## AP-1gamma – AP-1 complex subunit gamma in Drosophila melanogaster

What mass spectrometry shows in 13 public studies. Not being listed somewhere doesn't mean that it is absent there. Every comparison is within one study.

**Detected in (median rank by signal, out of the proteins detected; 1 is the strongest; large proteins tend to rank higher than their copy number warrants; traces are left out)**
• S2R+ cells; rank 520 of 4200 (1 study)
• prepupa; rank 1200 of 6900 (1 study)
• midgut; rank 790 of 1900 (2 studies, 760 to 810)
• larva; rank 1400 of 5100 (2 studies, 1100 to 1600)
• head; rank 2000 of 5300 (3 studies, 800 to 2200)
• whole body; rank 2200 of 4900 (2 studies, 1600 to 2800)
• testis; rank 2500 of 5700 (1 study)

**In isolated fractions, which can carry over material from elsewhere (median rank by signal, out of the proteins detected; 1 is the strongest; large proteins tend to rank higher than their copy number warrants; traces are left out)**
• S2 cells, lipid droplets; rank 1000 of 4100 (1 study)

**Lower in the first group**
• dissected guts of adult female Drosophila melanogaster | P. entomophila infection (16 h) vs uninfected | 1.5× (n=5)
• indirect flight muscles of adult Drosophila melanogaster | salm knockdown vs wild type | 1.8× (n=2)